# CHLRE_17g744997v5 – Uncharacterized protein, Chlamydomonas reinhardtii

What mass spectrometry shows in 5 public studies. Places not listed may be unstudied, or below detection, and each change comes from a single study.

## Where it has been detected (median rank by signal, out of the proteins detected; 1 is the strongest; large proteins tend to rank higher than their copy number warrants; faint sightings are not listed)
  cultured cells [#4100 of 11000 (1 study)]

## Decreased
  high light for 24 h vs normal light — Chlamydomonas reinhardtii cells grown photoautotrophically in TP medium (strains CC-124, CC-125 and CC-4375 IFT46::YFP) — 1.7× (n=12)

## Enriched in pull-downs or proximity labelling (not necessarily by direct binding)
  HA-tagged uL5 pull-down (chloramphenicol) vs untagged control pull-down — anti-HA pull-downs from Chlamydomonas reinhardtii cells — 18× (n=3)
  HA-tagged uS3 pull-down (chloramphenicol) vs wild-type untagged control pull-down — anti-HA pull-downs from Chlamydomonas reinhardtii cells — quantified only in uS3 chloramphenicol (n=3)
  uL5c-HA pull-down vs untagged control, both after 15 min at 40 °C — anti-HA pull-downs of plastid ribosomes (uL5c-HA) from Chlamydomonas reinhardtii CC-1690 cells vs anti-HA pull-downs from Chlamydomonas reinhardtii CC-1690 cells without HA-tagged protein — quantified only in L5-HA 15 min heat (n=3)
  uL5c-HA pull-down vs untagged control, both after 180 min at 40 °C — anti-HA pull-downs of plastid ribosomes (uL5c-HA) from Chlamydomonas reinhardtii CC-1690 cells vs anti-HA pull-downs from Chlamydomonas reinhardtii CC-1690 cells without HA-tagged protein — quantified only in L5-HA 180 min heat (n=3)

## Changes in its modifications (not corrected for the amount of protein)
  S602 phosphorylation (CHLRE_17g744997v5): PetD ΔN vs wild type — Chlamydomonas reinhardtii cells — quantified only in PetD ΔN (n=4)